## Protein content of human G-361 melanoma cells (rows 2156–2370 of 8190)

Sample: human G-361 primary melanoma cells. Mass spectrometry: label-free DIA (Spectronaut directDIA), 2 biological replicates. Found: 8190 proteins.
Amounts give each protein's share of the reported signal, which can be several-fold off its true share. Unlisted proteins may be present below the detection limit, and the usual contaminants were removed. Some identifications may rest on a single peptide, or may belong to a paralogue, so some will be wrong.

2156. Serine/threonine-protein kinase TAO3 (TAOK3) [Q9H2K8]; 78 ppm
2157. Large ribosomal subunit protein mL50 (MRPL50) [Q8N5N7]; 78 ppm
2158. SWI/SNF complex subunit SMARCC2 (SMARCC2) [Q8TAQ2]; 78 ppm
2159. Nuclear mitotic apparatus protein 1 (NUMA1) [Q14980]; 78 ppm
2160. COP9 signalosome complex subunit 5 (COPS5) [Q92905]; 78 ppm
2161. Protein FAM136A (FAM136A) [Q96C01]; 78 ppm
2162. Proteasome adapter and scaffold protein ECM29 (ECPAS) [Q5VYK3]; 78 ppm
2163. U2 snRNP-associated SURP motif-containing protein (U2SURP) [O15042]; 78 ppm
2164. Protein AATF (AATF) [Q9NY61]; 77 ppm
2165. Ribosyldihydronicotinamide dehydrogenase [quinone] (NQO2) [P16083]; 77 ppm
2166. Nucleolar and coiled-body phosphoprotein 1 (NOLC1) [Q14978]; 77 ppm
2167. Mothers against decapentaplegic homolog 3 (SMAD3) [P84022]; 77 ppm
2168. Huntingtin-interacting protein 1 (HIP1) [O00291]; 77 ppm
2169. Estradiol 17-beta-dehydrogenase 11 (HSD17B11) [Q8NBQ5]; 77 ppm
2170. ER membrane protein complex subunit 2 (EMC2) [Q15006]; 77 ppm
2171. CD276 antigen (CD276) [Q5ZPR3]; 77 ppm
2172. Nuclear RNA export factor 1 (NXF1) [Q9UBU9]; 77 ppm
2173. Serine/threonine-protein kinase 10 (STK10) [O94804]; 77 ppm
2174. CD70 antigen (CD70) [P32970]; 77 ppm, found in 1 of 2
2175. Arf-GAP with coiled-coil, ANK repeat and PH domain-containing protein 2 (ACAP2) [Q15057]; 77 ppm
2176. Cytohesin-3 (CYTH3) [O43739]; 77 ppm
2177. U3 small nucleolar ribonucleoprotein protein MPP10 (MPHOSPH10) [O00566]; 77 ppm
2178. Phosphatidylinositol-3,5-bisphosphate 3-phosphatase MTMR6 (MTMR6) [Q9Y217]; 77 ppm
2179. Replication protein A 32 kDa subunit (RPA2) [P15927]; 77 ppm
2180. Large ribosomal subunit protein bL28m (MRPL28) [Q13084]; 77 ppm
2181. Choline-phosphate cytidylyltransferase A (PCYT1A) [P49585]; 77 ppm
2182. Large ribosomal subunit protein uL14m (MRPL14) [Q6P1L8]; 77 ppm
2183. Ethylmalonyl-CoA decarboxylase (ECHDC1) [Q9NTX5]; 77 ppm
2184. ATP-dependent Clp protease proteolytic subunit, mitochondrial (CLPP) [Q16740]; 77 ppm
2185. mRNA export factor RAE1 (RAE1) [P78406]; 77 ppm
2186. Epidermal growth factor receptor kinase substrate 8 (EPS8) [Q12929]; 76 ppm
2187. Cyclin-K (CCNK) [O75909]; 76 ppm
2188. Inorganic pyrophosphatase 2, mitochondrial (PPA2) [Q9H2U2]; 76 ppm
2189. HCLS1-associated protein X-1 (HAX1) [O00165]; 76 ppm
2190. Exportin-7 (XPO7) [Q9UIA9]; 76 ppm
2191. Phosphatidylinositol 3,4,5-trisphosphate 5-phosphatase 2 (INPPL1) [O15357]; 76 ppm
2192. Kinesin light chain 4 (KLC4) [Q9NSK0]; 76 ppm
2193. Peptidyl-tRNA hydrolase 2, mitochondrial (PTRH2) [Q9Y3E5]; 76 ppm
2194. Neurolysin, mitochondrial (NLN) [Q9BYT8]; 76 ppm
2195. Dynactin subunit 1 (DCTN1) [Q14203]; 76 ppm
2196. Caveolin-1 (CAV1) [Q03135]; 76 ppm
2197. Retinoblastoma-binding protein 5 (RBBP5) [Q15291]; 76 ppm
2198. Asparaginyl-tRNA synthetase (NARS2) [Q96I59]; 76 ppm
2199. Enoyl-CoA delta isomerase 1, mitochondrial (ECI1) [P42126]; 76 ppm
2200. Microphthalmia-associated transcription factor (MITF) [O75030]; 76 ppm
2201. Cleavage and polyadenylation specificity factor subunit 2 (CPSF2) [Q9P2I0]; 76 ppm
2202. Growth factor receptor-bound protein 2 (GRB2) [P62993]; 76 ppm
2203. Brefeldin A-inhibited guanine nucleotide-exchange protein 2 (ARFGEF2) [Q9Y6D5]; 76 ppm
2204. Exosome complex component RRP40 (EXOSC3) [Q9NQT5]; 76 ppm
2205. Cleavage stimulation factor subunit 3 (CSTF3) [Q12996]; 76 ppm
2206. ATP-dependent RNA helicase DHX8 (DHX8) [Q14562]; 76 ppm
2207. Mitochondrial carnitine/acylcarnitine carrier protein (SLC25A20) [O43772]; 75 ppm
2208. Neurofibromin (NF1) [P21359]; 75 ppm
2209. NudC domain-containing protein 3 (NUDCD3) [Q8IVD9]; 75 ppm
2210. Alpha-galactosidase A (GLA) [P06280]; 75 ppm
2211. Small COPII coat GTPase SAR1B (SAR1B) [Q9Y6B6]; 75 ppm
2212. Pumilio homolog 3 (PUM3) [Q15397]; 75 ppm
2213. Ubiquitin-conjugating enzyme E2 H (UBE2H) [P62256]; 75 ppm
2214. Transmembrane protein 106B (TMEM106B) [Q9NUM4]; 75 ppm
2215. Cleavage and polyadenylation specificity factor subunit 7 (CPSF7) [Q8N684]; 75 ppm
2216. U3 small nucleolar ribonucleoprotein protein IMP4 (IMP4) [Q96G21]; 75 ppm
2217. Lysosomal alpha-glucosidase (GAA) [P10253]; 75 ppm
2218. Selenide, water dikinase 1 (SEPHS1) [P49903]; 75 ppm
2219. Pleckstrin homology domain-containing family A member 5 (PLEKHA5) [Q9HAU0]; 75 ppm
2220. DNA repair protein XRCC1 (XRCC1) [P18887]; 75 ppm
2221. Histone acetyltransferase type B catalytic subunit (HAT1) [O14929]; 75 ppm
2222. AP-3 complex subunit sigma-2 (AP3S2) [P59780]; 75 ppm
2223. Phosphatidylinositol 5-phosphate 4-kinase type-2 gamma (PIP4K2C) [Q8TBX8]; 75 ppm
2224. DNA repair protein RAD50 (RAD50) [Q92878]; 75 ppm
2225. 7-dehydrocholesterol reductase (DHCR7) [Q9UBM7]; 75 ppm
2226. Creatine kinase B-type (CKB) [P12277]; 75 ppm
2227. Rhomboid domain-containing protein 2 (RHBDD2) [Q6NTF9]; 75 ppm
2228. Vacuolar protein sorting-associated protein 4A (VPS4A) [Q9UN37]; 75 ppm
2229. Exosome complex component RRP41 (EXOSC4) [Q9NPD3]; 75 ppm
2230. Secretory carrier-associated membrane protein 3 (SCAMP3) [O14828]; 75 ppm
2231. Ubiquitin/ISG15-conjugating enzyme E2 L6 (UBE2L6) [O14933]; 75 ppm
2232. NADH-ubiquinone oxidoreductase chain 3 (MT-ND3) [P03897]; 75 ppm
2233. Prostaglandin reductase 1 (PTGR1) [Q14914]; 75 ppm
2234. RNA polymerase-associated protein RTF1 homolog (RTF1) [Q92541]; 74 ppm
2235. Adapter molecule crk (CRK) [P46108]; 74 ppm
2236. Diphosphoinositol polyphosphate phosphohydrolase 1 (NUDT3) [O95989]; 74 ppm
2237. D-beta-hydroxybutyrate dehydrogenase, mitochondrial (BDH1) [Q02338]; 74 ppm
2238. Protein PRRC2B (PRRC2B) [Q5JSZ5]; 74 ppm
2239. G-patch domain and KOW motifs-containing protein (GPKOW) [Q92917]; 74 ppm
2240. Sigma intracellular receptor 2 (TMEM97) [Q5BJF2]; 74 ppm
2241. Translation initiation factor eIF2B subunit beta (EIF2B2) [P49770]; 74 ppm
2242. Protein transport protein Sec24D (SEC24D) [O94855]; 74 ppm
2243. p21-activated protein kinase-interacting protein 1 (PAK1IP1) [Q9NWT1]; 74 ppm
2244. NADH dehydrogenase [ubiquinone] 1 alpha subcomplex subunit 6 (NDUFA6) [P56556]; 74 ppm
2245. Heme-binding protein 2 (HEBP2) [Q9Y5Z4]; 74 ppm
2246. Serine/threonine-protein kinase PRP4 homolog (PRP4K) [Q13523]; 74 ppm
2247. Large subunit GTPase 1 homolog (LSG1) [Q9H089]; 74 ppm
2248. Probable ribosome biogenesis protein RLP24 (RSL24D1) [Q9UHA3]; 74 ppm
2249. 60S ribosome subunit biogenesis protein NIP7 homolog (NIP7) [Q9Y221]; 74 ppm
2250. H/ACA ribonucleoprotein complex subunit 3 (NOP10) [Q9NPE3]; 74 ppm
2251. RNA-binding protein 4 (RBM4) [Q9BWF3]; 73 ppm
2252. Glycogenin-1 (GYG1) [P46976]; 73 ppm
2253. Proteasome assembly chaperone 1 (PSMG1) [O95456]; 73 ppm
2254. WAS/WASL-interacting protein family member 2 (WIPF2) [Q8TF74]; 73 ppm
2255. Zinc finger MIZ domain-containing protein 1 (ZMIZ1) [Q9ULJ6]; 73 ppm
2256. Transmembrane protein 126A (TMEM126A) [Q9H061]; 73 ppm
2257. U3 small nucleolar RNA-associated protein 18 homolog (UTP18) [Q9Y5J1]; 73 ppm
2258. Clustered mitochondria protein homolog (CLUH) [O75153]; 73 ppm
2259. Protein phosphatase 1F (PPM1F) [P49593]; 73 ppm
2260. Protein APCDD1-like (APCDD1L) [Q8NCL9]; 73 ppm, found in 1 of 2
2261. SEC23-interacting protein (SEC23IP) [Q9Y6Y8]; 73 ppm
2262. Sec1 family domain-containing protein 1 (SCFD1) [Q8WVM8]; 73 ppm
2263. RNA-binding protein 28 (RBM28) [Q9NW13]; 73 ppm
2264. Adaptin ear-binding coat-associated protein 2 (NECAP2) [Q9NVZ3]; 73 ppm
2265. UPF0696 protein C11orf68 (C11orf68) [Q9H3H3]; 73 ppm
2266. Glycerol-3-phosphate dehydrogenase 1-like protein (GPD1L) [Q8N335]; 73 ppm
2267. Scaffold protein ILK (ILK) [Q13418]; 73 ppm
2268. Protein FAM210A (FAM210A) [Q96ND0]; 73 ppm
2269. U8 snoRNA-decapping enzyme (NUDT16) [Q96DE0]; 73 ppm
2270. Cyclin-dependent kinase 11A (CDK11A) [Q9UQ88]; 73 ppm
2271. DNA-directed RNA polymerase II subunit RPB1 (POLR2A) [P24928]; 73 ppm
2272. Endophilin-B1 (SH3GLB1) [Q9Y371]; 73 ppm
2273. Importin-4 (IPO4) [Q8TEX9]; 73 ppm
2274. UBX domain-containing protein 7 (UBXN7) [O94888]; 72 ppm
2275. Argininosuccinate lyase (ASL) [P04424]; 72 ppm
2276. Inactive histone-lysine N-methyltransferase 2E (KMT2E) [Q8IZD2]; 72 ppm
2277. DNA-directed RNA polymerase I subunit RPA43 (POLR1F) [Q3B726]; 72 ppm
2278. Golgi-specific brefeldin A-resistance guanine nucleotide exchange factor 1 (GBF1) [Q92538]; 72 ppm
2279. Serine/threonine-protein kinase mTOR (MTOR) [P42345]; 72 ppm
2280. Helicase MOV-10 (MOV10) [Q9HCE1]; 72 ppm
2281. Poly(rC)-binding protein 3 (PCBP3) [P57721]; 72 ppm
2282. Dynactin subunit 3 (DCTN3) [O75935]; 72 ppm
2283. NADH dehydrogenase [ubiquinone] iron-sulfur protein 4, mitochondrial (NDUFS4) [O43181]; 72 ppm
2284. Protein YIPF4 (YIPF4) [Q9BSR8]; 72 ppm
2285. Retinal dehydrogenase 2 (ALDH1A2) [O94788]; 72 ppm
2286. Ganglioside-induced differentiation-associated protein 1 (GDAP1) [Q8TB36]; 72 ppm
2287. Protein phosphatase 1 regulatory subunit 14B (PPP1R14B) [Q96C90]; 72 ppm
2288. Leucine zipper transcription factor-like protein 1 (LZTFL1) [Q9NQ48]; 72 ppm
2289. KH domain-containing RNA-binding protein QKI (QKI) [Q96PU8]; 72 ppm
2290. Scaffold attachment factor B2 (SAFB2) [Q14151]; 72 ppm
2291. Protein Hook homolog 3 (HOOK3) [Q86VS8]; 72 ppm
2292. Vitamin K epoxide reductase complex subunit 1-like protein 1 (VKORC1L1) [Q8N0U8]; 72 ppm
2293. Protein scribble homolog (SCRIB) [Q14160]; 72 ppm
2294. Protein Red (IK) [Q13123]; 72 ppm
2295. CGG triplet repeat-binding protein 1 (CGGBP1) [Q9UFW8]; 72 ppm
2296. NADH dehydrogenase [ubiquinone] 1 subunit C2 (NDUFC2) [O95298]; 72 ppm
2297. Tubulin beta-4A chain (TUBB4A) [P04350]; 71 ppm
2298. Transcription elongation factor SPT6 (SUPT6H) [Q7KZ85]; 71 ppm
2299. Rab GTPase-activating protein 1 (RABGAP1) [Q9Y3P9]; 71 ppm
2300. Ribosomal RNA small subunit methyltransferase NEP1 (EMG1) [Q92979]; 71 ppm
2301. Metallothionein-2 (MT2A) [P02795]; 71 ppm
2302. Glycolipid transfer protein (GLTP) [Q9NZD2]; 71 ppm
2303. Small ribosomal subunit protein uS10m (MRPS10) [P82664]; 71 ppm
2304. SHC-transforming protein 1 (SHC1) [P29353]; 71 ppm
2305. Mitochondrial import inner membrane translocase subunit Tim8 B (TIMM8B) [Q9Y5J9]; 71 ppm
2306. Nucleoporin Nup43 (NUP43) [Q8NFH3]; 71 ppm
2307. Bisphosphoglycerate mutase (BPGM) [P07738]; 71 ppm
2308. Caspase-8 (CASP8) [Q14790]; 71 ppm
2309. Transmembrane protein 87A (TMEM87A) [Q8NBN3]; 71 ppm
2310. Inactive hydroxysteroid dehydrogenase-like protein 1 (HSDL1) [Q3SXM5]; 71 ppm
2311. UDP-N-acetylglucosamine--peptide N-acetylglucosaminyltransferase 110 kDa subunit (OGT) [O15294]; 71 ppm
2312. Beta-2-microglobulin (B2M) [P61769]; 71 ppm
2313. Testis-specific Y-encoded-like protein 4 (TSPYL4) [Q9UJ04]; 71 ppm
2314. Coiled-coil domain-containing protein 38 (CCDC38) [Q502W7]; 71 ppm
2315. Type-1 angiotensin II receptor-associated protein (AGTRAP) [Q6RW13]; 71 ppm
2316. NADH-ubiquinone oxidoreductase chain 4 (MT-ND4) [P03905]; 71 ppm
2317. NF-kappa-B-repressing factor (NKRF) [O15226]; 71 ppm
2318. Centrin-2 (CETN2) [P41208]; 70 ppm
2319. RCC1-like G exchanging factor-like protein (RCC1L) [Q96I51]; 70 ppm
2320. (E3-independent) E2 ubiquitin-conjugating enzyme (UBE2O) [Q9C0C9]; 70 ppm
2321. Serine/threonine-protein phosphatase 6 regulatory subunit 3 (PPP6R3) [Q5H9R7]; 70 ppm
2322. Uncharacterized protein FLJ45252 (Q6ZSR9); 70 ppm
2323. Small ribosomal subunit protein bS6m (MRPS6) [P82932]; 70 ppm
2324. m-AAA protease-interacting protein 1, mitochondrial (MAIP1) [Q8WWC4]; 70 ppm
2325. Adhesion G protein-coupled receptor L3 (ADGRL3) [Q9HAR2]; 70 ppm
2326. Leucine carboxyl methyltransferase 1 (LCMT1) [Q9UIC8]; 70 ppm
2327. Cullin-2 (CUL2) [Q13617]; 70 ppm
2328. tRNA (adenine(58)-N(1))-methyltransferase catalytic subunit TRMT61A (TRMT61A) [Q96FX7]; 70 ppm
2329. PALM2-AKAP2 fusion protein (PALM2AKAP2) [Q9Y2D5]; 70 ppm
2330. General transcription factor 3C polypeptide 5 (GTF3C5) [Q9Y5Q8]; 70 ppm
2331. Replication factor C subunit 4 (RFC4) [P35249]; 70 ppm
2332. Proline-rich AKT1 substrate 1 (AKT1S1) [Q96B36]; 70 ppm
2333. G1/S-specific cyclin-D1 (CCND1) [P24385]; 70 ppm
2334. Arylsulfatase A (ARSA) [P15289]; 70 ppm
2335. N-alpha-acetyltransferase 10 (NAA10) [P41227]; 70 ppm
2336. Transcriptional repressor p66-alpha (GATAD2A) [Q86YP4]; 70 ppm
2337. Crooked neck-like protein 1 (CRNKL1) [Q9BZJ0]; 70 ppm
2338. Tissue alpha-L-fucosidase (FUCA1) [P04066]; 70 ppm
2339. DNA-directed RNA polymerase I subunit RPA2 (POLR1B) [Q9H9Y6]; 70 ppm
2340. Protein BUD31 homolog (BUD31) [P41223]; 70 ppm
2341. Protein phosphatase inhibitor 2 (PPP1R2) [P41236]; 69 ppm
2342. WD40 repeat-containing protein SMU1 (SMU1) [Q2TAY7]; 69 ppm
2343. DNA replication licensing factor MCM2 (MCM2) [P49736]; 69 ppm
2344. Adrenodoxin, mitochondrial (FDX1) [P10109]; 69 ppm
2345. Dr1-associated corepressor (DRAP1) [Q14919]; 69 ppm
2346. Pre-mRNA-splicing factor ATP-dependent RNA helicase DHX16 (DHX16) [O60231]; 69 ppm
2347. Transmembrane emp24 domain-containing protein 7 (TMED7) [Q9Y3B3]; 69 ppm
2348. Something about silencing protein 10 (UTP3) [Q9NQZ2]; 69 ppm
2349. Inhibitor of nuclear factor kappa-B kinase-interacting protein (IKBIP) [Q70UQ0]; 69 ppm
2350. Haloacid dehalogenase-like hydrolase domain-containing protein 3 (HDHD3) [Q9BSH5]; 69 ppm
2351. Aladin (AAAS) [Q9NRG9]; 69 ppm
2352. Protein NOXP20 (FAM114A1) [Q8IWE2]; 69 ppm
2353. Sorting nexin-27 (SNX27) [Q96L92]; 69 ppm
2354. Vacuolar protein sorting-associated protein 11 homolog (VPS11) [Q9H270]; 69 ppm
2355. Guanine nucleotide-binding protein subunit beta-4 (GNB4) [Q9HAV0]; 69 ppm
2356. Lipid droplet-associated hydrolase (LDAH) [Q9H6V9]; 69 ppm
2357. NADH dehydrogenase [ubiquinone] 1 alpha subcomplex subunit 3 (NDUFA3) [O95167]; 69 ppm
2358. NF-kappa-B inhibitor-interacting Ras-like protein 1 (NKIRAS1) [Q9NYS0]; 69 ppm
2359. Cytochrome c oxidase subunit 7A2-like, mitochondrial (COX7A2L) [O14548]; 69 ppm
2360. Golgin subfamily A member 2 (GOLGA2) [Q08379]; 69 ppm
2361. Peptidyl-tRNA hydrolase (PTRH1) [Q86Y79]; 69 ppm
2362. Peroxisomal membrane protein PEX16 (PEX16) [Q9Y5Y5]; 69 ppm
2363. Zinc finger protein 385A (ZNF385A) [Q96PM9]; 69 ppm
2364. Phosphatidate cytidylyltransferase 2 (CDS2) [O95674]; 69 ppm
2365. Nucleolar transcription factor 1 (UBTF) [P17480]; 69 ppm
2366. RNA-binding motif, single-stranded-interacting protein 3 (RBMS3) [Q6XE24]; 69 ppm
2367. Ras-related protein Rab-6C (RAB6C) [Q9H0N0]; 69 ppm
2368. CAP-Gly domain-containing linker protein 1 (CLIP1) [P30622]; 68 ppm
2369. Tubulin polymerization-promoting protein (TPPP) [O94811]; 68 ppm
2370. Transmembrane emp24 domain-containing protein 2 (TMED2) [Q15363]; 68 ppm